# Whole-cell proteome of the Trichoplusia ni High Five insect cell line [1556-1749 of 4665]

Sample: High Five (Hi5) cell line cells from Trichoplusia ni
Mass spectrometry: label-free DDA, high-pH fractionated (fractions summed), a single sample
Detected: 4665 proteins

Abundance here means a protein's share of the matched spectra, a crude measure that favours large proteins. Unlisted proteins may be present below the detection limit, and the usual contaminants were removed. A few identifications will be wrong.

LOC113496462, Protein hook [A0A7E5VTM7] | 0.012%
LOC113496661, ATP-dependent RNA helicase [A0A7E5VTV9] | 0.012%
LOC113497169, ABC-type xenobiotic transporter [A0A7E5VW85] | 0.012%
LOC113500741, Protein MIX23 [A0A7E5W9W2] | 0.012%
LOC113505774, cysteine--tRNA ligase [A0A7E5WVS1] | 0.012%
LOC113501219, Nucleolar protein 58 [A0A7E5WD37] | 0.012%
LOC113495553, Bromodomain-containing protein DDB_G0270170-like isoform X1 [A0A7E5VPM1] | 0.012%
LOC113503438, Probable ribosome biogenesis protein RLP24 [A0A7E5WKA3] | 0.012%
LOC113503383, Aldehyde dehydrogenase, dimeric NADP-preferring isoform X1 [A0A7E5WL91] | 0.012%
LOC113497284, Transmembrane protein 177-like [A0A7E5VW55] | 0.012%
LOC113503376, Protein bicaudal D isoform X1 [A0A7E5WK65] | 0.012%
LOC113500727, STAM-binding protein-like A [A0A7E5W9U2] | 0.012%
LOC113497250, Striatin-3 [A0A7E5VW16] | 0.012%
LOC113491911, Cysteine proteinase 15A-like [A0A7E5V9F9] | 0.012%
LOC113503151, Uncharacterized protein LOC113503151 [A0A7E5WKX5] | 0.012%
LOC113504487, Selenoprotein M [A0A7E5WPJ3] | 0.012%
LOC113501999, General transcription factor IIH subunit 4 [A0A7E5WEM2] | 0.012%
LOC113499418, Proteasome assembly chaperone 2 [A0A7E5W500] | 0.012%
LOC113498047, inositol-phosphate phosphatase [A0A7E5VZI1] | 0.012%
LOC113495895, Uncharacterized protein LOC113495895 [A0A7E5VRC4] | 0.012%
LOC113499013, Probable RNA-binding protein 19 [A0A7E5W3E5] | 0.012%
LOC113492611, Parafibromin [A0A7E5VCE0] | 0.012%
LOC113502297, Heat shock protein 70 A1-like [A0A7E5WHI3] | 0.012%
LOC113503730, GDP-mannose 4,6-dehydratase [A0A7E5WLP2] | 0.012%
LOC113499157, Protein IMPACT-like [A0A7E5W4Y7] | 0.012%
LOC113502219, 3-ketoacyl-CoA thiolase, mitochondrial-like [A0A7E5WH75] | 0.012%
LOC113491904, Targeting protein for Xklp2-like [A0A7E5V9E8] | 0.012%
LOC113493408, Protein Peter pan [A0A7E5VFW1] | 0.012%
LOC113498161, 15-hydroxyprostaglandin dehydrogenase [A0A7E5VZY3] | 0.012%
LOC113505855, Mannose-6-phosphate isomerase [A0A7E5WWG3] | 0.012%
LOC113505313, Short/branched chain specific acyl-CoA dehydrogenase, mitochondrial [A0A7E5WSI0] | 0.012%
LOC113492173, Golgi to ER traffic protein 4 homolog [A0A7E5VAL3] | 0.012%
LOC113501107, Calcium channel flower [A0A7E5WCP3] | 0.012%
LOC113502763, Carboxypeptidase D-like isoform X1 [A0A7E5WJC2] | 0.012%
LOC113494824, TGF-beta-activated kinase 1 and MAP3K7-binding protein 1-like [A0A7E5VLN6] | 0.012%
LOC113497275, KIF-binding protein [A0A7E5VW94] | 0.012%
LOC113503924, Symplekin-like [A0A7E5WMB0] | 0.012%
LOC113504947, 70 kDa peptidyl-prolyl isomerase-like [A0A7E5WRK4] | 0.012%
LOC113504298, Glycine cleavage system H protein [A0A7E5WQB5] | 0.012%
LOC113492096, Uncharacterized protein LOC113492096 isoform X1 [A0A7E5VA86] | 0.012%
LOC113491708, E3 ubiquitin-protein ligase RNF10 [A0A7E5V8P1] | 0.012%
LOC113499955, Actin-like protein 6A isoform X1 [A0A7E5W841] | 0.012%
LOC113498157, Protein arginine N-methyltransferase [A0A7E5VZY1] | 0.012%
LOC113503600, Myotubularin-related protein 10-B [A0A7E5WL24] | 0.012%
LOC113500189, PHD and RING finger domain-containing protein 1-like [A0A7E5W7U6] | 0.012%
LOC113497756, tRNA dimethylallyltransferase [A0A7E5VY96] | 0.012%
LOC113497583, J domain-containing protein [A0A7E5VXB8] | 0.012%
LOC113497357, Leukocyte elastase inhibitor-like isoform X1 [A0A7E5VWM7] | 0.012%
LOC113492746, Actin-related protein 5 [A0A7E5VD32] | 0.012%
LOC113507636, Protein lin-54 homolog isoform X1 [A0A7E5X0W9] | 0.012%
LOC113505506, Uncharacterized protein LOC113505506 [A0A7E5WTC1] | 0.012%
LOC113508263, Elongator complex protein 4 [A0A7E5X1H9] | 0.012%
LOC113500681, Cell division cycle 5-like protein [A0A7E5WA39] | 0.012%
LOC113508935, Adenylyltransferase and sulfurtransferase MOCS3 isoform X1 [A0A7E5X5B7] | 0.012%
LOC113504498, DNA primase [A0A7E5WR47] | 0.012%
LOC113503846, Retinoblastoma-like protein 2 [A0A7E5WN52] | 0.011%
LOC113494796, Uncharacterized protein LOC113494796 [A0A7E5VL84] | 0.011%
LOC113508948, Tubulin beta chain [A0A7E5X5Y1] | 0.011%
LOC113496663, Neuroblastoma-amplified sequence-like isoform X1 [A0A7E5VUD7] | 0.011%
LOC113504008, GPI ethanolamine phosphate transferase 3 isoform X1 [A0A7E5WP80] | 0.011%
LOC113502880, TBC1 domain family member whacked [A0A7E5WI32] | 0.011%
LOC113499192, Nicotinamide riboside kinase 2 [A0A7E5W418] | 0.011%
LOC113501843, gamma-glutamylcyclotransferase [A0A7E5WEU5] | 0.011%
LOC113501532, Protein disulfide-isomerase TMX3 [A0A7E5WEC3] | 0.011%
LOC113492045, RNA helicase [A0A7E5VA26] | 0.011%
LOC113495473, Ribosome biogenesis protein BRX1 homolog [A0A7E5VP27] | 0.011%
LOC113492335, ADP/ATP translocase [A0A7E5VBE7] | 0.011%
LOC113492531, ATP-binding cassette sub-family F member 1 [A0A7E5VC04] | 0.011%
LOC113496039, Golgi resident protein GCP60 isoform X1 [A0A7E5VRJ0] | 0.011%
LOC113498637, RNA helicase aquarius [A0A7E5W2M8] | 0.011%
LOC113508414, Apoptosis inhibitor 5 [A0A7E5X3L8] | 0.011%
LOC113494215, Exosome complex component MTR3-like isoform X1 [A0A7E5VIX2] | 0.011%
LOC113507920, segment polarity protein dishevelled homolog DVL-3-like [A0A7E5X2R0] | 0.011%
LOC113505577, Adrenodoxin-like protein, mitochondrial [A0A7E5WUE0] | 0.011%
LOC113494981, Rapamycin-insensitive companion of mTOR [A0A7E5VM20] | 0.011%
LOC113509037, Leucine-rich repeat-containing protein DDB_G0290503 isoform X1 [A0A7E5X4E8] | 0.011%
LOC113496330, LIM domain-containing protein [A0A7E5VSH9] | 0.011%
LOC113492293, Uncharacterized protein LOC113492293 [A0A7E5VB78] | 0.011%
LOC113503891, Golgi-specific brefeldin A-resistance guanine nucleotide exchange factor 1 [A0A7E5WNB1] | 0.011%
LOC113505309, Protein TANC2 isoform X1 [A0A7E5WT23] | 0.011%
LOC113497688, Proline-, glutamic acid- and leucine-rich protein 1-like isoform X1 [A0A7E5VXV9] | 0.011%
LOC113504325, Paraplegin [A0A7E5WNR7] | 0.011%
LOC113506963, Leucine-rich repeat and calponin homology domain-containing protein 1-like [A0A7E5WZI6] | 0.011%
LOC113494754, 39S ribosomal protein L12, mitochondrial [A0A7E5VL31] | 0.011%
LOC113502523, Protein slender lobes-like [A0A7E5WGU7] | 0.011%
LOC113497008, Glutathione S-transferase 1-1-like [A0A7E5VV92] | 0.011%
LOC113501367, RNA helicase [A0A7E5WDN9] | 0.011%
LOC113502744, Nuclear pore complex protein Nup88 [A0A7E5WHL4] | 0.011%
LOC113502911, Aldo-keto reductase AKR2E4-like [A0A7E5WIE6] | 0.011%
LOC113497858, Uncharacterized protein LOC113497858 [A0A7E5VZ84] | 0.011%
LOC113502955, Gephyrin [A0A7E5WIB2] | 0.011%
LOC113492860, Exocyst complex component 2 [A0A7E5VDK1] | 0.011%
LOC113494180, Large ribosomal subunit protein uL30 [A0A7E5VIM2] | 0.011%
LOC113508095, Regulatory-associated protein of mTOR isoform X1 [A0A7E5X127] | 0.011%
LOC113497839, Lysosomal alpha-glucosidase-like [A0A7E5VYM3] | 0.011%
LOC113499447, Nischarin-like [A0A7E5W668] | 0.011%
LOC113501774, Formin-like protein isoform X1 [A0A7E5WDR9] | 0.011%
LOC113504103, NADH dehydrogenase [ubiquinone] 1 alpha subcomplex subunit 8 [A0A7E5WMV1] | 0.011%
LOC113505418, Mitochondrial proton/calcium exchanger protein [A0A7E5WUE1] | 0.011%
LOC113496332, Renin receptor [A0A7E5VSQ5] | 0.011%
LOC113492464, 17S U2 SnRNP complex component HTATSF1 [A0A7E5VBV9] | 0.011%
LOC113506732, 4a-hydroxytetrahydrobiopterin dehydratase [A0A7E5WXZ9] | 0.011%
LOC113492511, Large ribosomal subunit protein uL18 [A0A7E5VBX4] | 0.011%
LOC113496684, Uncharacterized protein LOC113496684 [A0A7E5VTX1] | 0.011%
LOC113492942, Phospholipid-transporting ATPase [A0A7E5VE08] | 0.011%
LOC113498520, KRR1 small subunit processome component [A0A7E5W170] | 0.011%
LOC113498243, [histone H3]-dimethyl-L-lysine(9) demethylase [A0A7E5W0Z9] | 0.011%
LOC113494095, PSME3-interacting protein [A0A7E5VI87] | 0.011%
LOC113496474, RNA helicase [A0A7E5VT89] | 0.011%
LOC113493829, Myb-like protein W [A0A7E5VHD0] | 0.011%
LOC113502494, Uncharacterized protein LOC113502494 [A0A7E5WGR5] | 0.011%
LOC113508537, Histone PARylation factor 1 [A0A7E5X2L5] | 0.011%
LOC113497768, Cleft lip and palate transmembrane protein 1 homolog [A0A7E5VY64] | 0.011%
LOC113501406, Uncharacterized protein LOC113501406 [A0A7E5WC74] | 0.011%
LOC113507588, Thioredoxin-related transmembrane protein 1-like [A0A7E5WZB6] | 0.011%
LOC113492174, Nudix hydrolase 8-like [A0A7E5VAM1] | 0.011%
LOC113500303, Enoyl-[acyl-carrier-protein] reductase, mitochondrial [A0A7E5W9G5] | 0.011%
LOC113499751, Protein ABHD16A isoform X1 [A0A7E5W6I0] | 0.011%
LOC113508089, Uncharacterized protein LOC113508089 [A0A7E5X397] | 0.011%
LOC113506268, Low-density lipoprotein receptor-like isoform X1 [A0A7E5WVN9] | 0.011%
LOC113501360, Sex-determining region Y protein [A0A7E5WC57] | 0.011%
LOC113492963, Probable pseudouridine-5'-phosphatase [A0A7E5VE09] | 0.011%
LOC113498913, Probable NADH dehydrogenase [ubiquinone] iron-sulfur protein 7, mitochondrial [A0A7E5W408] | 0.011%
LOC113491748, E3 ubiquitin protein ligase [A0A7E5V8V6] | 0.011%
LOC113507794, cyclin-dependent kinase [A0A7E5X032] | 0.011%
LOC113497313, GRIP and coiled-coil domain-containing protein 1 isoform X1 [A0A7E5VWA0] | 0.011%
LOC113504905, protein kinase C [A0A7E5WSD2] | 0.011%
LOC113496439, Multifunctional methyltransferase subunit TRM112-like protein [A0A7E5VTI5] | 0.011%
LOC113498429, Cytoplasmic phosphatidylinositol transfer protein 1 [A0A7E5W1P2] | 0.011%
LOC113505350, Optineurin isoform X3 [A0A7E5WU49] | 0.011%
LOC113505713, Serine/threonine-protein kinase 10-like [A0A7E5WVK8] | 0.011%
LOC113493295, ATP synthase mitochondrial F1 complex assembly factor 2 [A0A7E5VFC0] | 0.011%
LOC113496672, Uncharacterized protein C19orf47 [A0A7E5VU20] | 0.011%
LOC113492218, Inositol-1-monophosphatase [A0A7E5VAT8] | 0.011%
LOC113508514, Exosome complex component RRP45 [A0A7E5X2G7] | 0.011%
LOC113498792, Uncharacterized protein LOC113498792 [A0A7E5W275] | 0.011%
LOC113505280, SAP30-binding protein [A0A7E5WU62] | 0.011%
LOC113492711, O-glucosyltransferase rumi homolog [A0A7E5VCZ6] | 0.011%
LOC113494686, Dihydropyrimidine dehydrogenase [A0A7E5VKS0] | 0.011%
LOC113497272, phosphoinositide 5-phosphatase [A0A7E5VW39] | 0.011%
LOC113498723, DNA replication licensing factor MCM5 [A0A7E5W215] | 0.011%
LOC113496861, Valacyclovir hydrolase [A0A7E5VUK6] | 0.011%
LOC113497710, Chromatin assembly factor 1 subunit B [A0A7E5VXY1] | 0.011%
LOC113497959, BRISC complex subunit FAM175B-like [A0A7E5VZ35] | 0.011%
LOC113508933, RuvB-like helicase [A0A7E5X5W2] | 0.011%
LOC113496667, Proline-rich protein PRCC [A0A7E5VTT3] | 0.011%
LOC113503103, TBC1 domain family member 22B [A0A7E5WIW3] | 0.011%
LOC113501932, Solute carrier family 12 member 4 isoform X1 [A0A7E5WF72] | 0.011%
LOC113505395, ER membrane protein complex subunit 7 [A0A7E5WUC2] | 0.011%
LOC113508696, Uncharacterized protein LOC113508696 [A0A7E5X4Z5] | 0.011%
LOC113497577, Large subunit GTPase 1 homolog [A0A7E5VXX6] | 0.011%
LOC113495081, Transcription factor stalky-like [A0A7E5VME2] | 0.011%
LOC113508571, Eukaryotic translation initiation factor 4 gamma 2 [A0A7E5X4D0] | 0.011%
LOC113498627, Uncharacterized protein LOC113498627 [A0A7E5W1L2] | 0.011%
LOC113494308, EARP and GARP complex-interacting protein 1-like [A0A7E5VJC1] | 0.011%
LOC113499557, Trithorax group protein osa [A0A7E5W5B5] | 0.011%
LOC113494497, RNA polymerase II-associated protein 1 [A0A7E5VK51] | 0.011%
LOC113497344, Carboxylic ester hydrolase [A0A7E5VX24] | 0.011%
LOC113494617, Dual specificity protein kinase Ttk [A0A7E5VKL5] | 0.011%
LOC113501722, Zinc finger CCHC domain-containing protein 7 [A0A7E5WDI5] | 0.011%
LOC113497795, Hemicentin-2 [A0A7E5VYB8] | 0.011%
LOC113494461, non-specific serine/threonine protein kinase [A0A7E5VK74] | 0.011%
LOC113508487, alpha-1,2-Mannosidase [A0A7E5X3X8] | 0.011%
LOC113502320, F-actin-capping protein subunit alpha [A0A7E5WH02] | 0.011%
LOC113508377, THO complex subunit 2 [A0A7E5X1X0] | 0.011%
LOC113498610, Arf-GAP with coiled-coil, ANK repeat and PH domain-containing protein 2 [A0A7E5W1I1] | 0.011%
LOC113504818, Protein transport protein SEC23 [A0A7E5WS01] | 0.011%
LOC113496502, Uncharacterized protein LOC113496502 [A0A7E5VT69] | 0.011%
LOC113508569, Double-strand break repair protein [A0A7E5X4T8] | 0.011%
LOC113505014, Inhibitor of Bruton tyrosine kinase [A0A7E5WT48] | 0.011%
LOC113507984, Phosphorylase b kinase regulatory subunit [A0A7E5X2P8] | 0.011%
LOC113500641, Uncharacterized protein LOC113500641 isoform X1 [A0A7E5WAS5] | 0.011%
LOC113504897, Large ribosomal subunit protein mL40 [A0A7E5WSC2] | 0.011%
LOC113498516, ESF1 homolog [A0A7E5W165] | 0.011%
LOC113494468, Carbonyl reductase [A0A7E5VJZ7] | 0.011%
LOC113505117, Uncharacterized protein LOC113505117 isoform X1 [A0A7E5WTG4] | 0.011%
LOC113505602, Probable methylcrotonoyl-CoA carboxylase beta chain, mitochondrial [A0A7E5WV76] | 0.011%
LOC113498093, Nucleolar and coiled-body phosphoprotein 1 [A0A7E5W059] | 0.011%
LOC113492848, Retinol dehydrogenase 13-like [A0A7E5VDG4] | 0.011%
LOC113502275, Ubiquitin-like protein 4A [A0A7E5WFU9] | 0.011%
LOC113492152, Transducin beta-like protein 3 [A0A7E5VAH3] | 0.011%
LOC113501666, Uncharacterized protein LOC113501666 [A0A7E5WDB2] | 0.011%
LOC113509031, Uncharacterized protein LOC113509031 [A0A7E5X654] | 0.011%
LOC113493324, Sorting nexin-20 [A0A7E5VFI4] | 0.011%
LOC113507400, Pachytene checkpoint protein 2 homolog [A0A7E5WYW6] | 0.011%
LOC113500116, Zinc transporter foi-like [A0A7E5W7W5] | 0.011%
LOC113492193, E3 ubiquitin-protein ligase UNKL isoform X1 [A0A7E5VAM7] | 0.011%
LOC113499830, RNA polymerase II-associated factor 1 homolog [A0A7E5W6E9] | 0.011%
LOC113501990, Delta(24)-sterol reductase [A0A7E5WFF5] | 0.011%
LOC113500470, sphinganine-1-phosphate aldolase [A0A7E5W8S1] | 0.011%
LOC113504249, Uncharacterized protein LOC113504249 [A0A7E5WNC8] | 0.011%
LOC113496365, Mitochondrial-processing peptidase subunit beta [A0A7E5VSV6] | 0.011%
LOC113505376, Uncharacterized protein LOC113505376 [A0A7E5WTE1] | 0.011%
LOC113496611, Cullin-associated NEDD8-dissociated protein 1 [A0A7E5VTL8] | 0.011%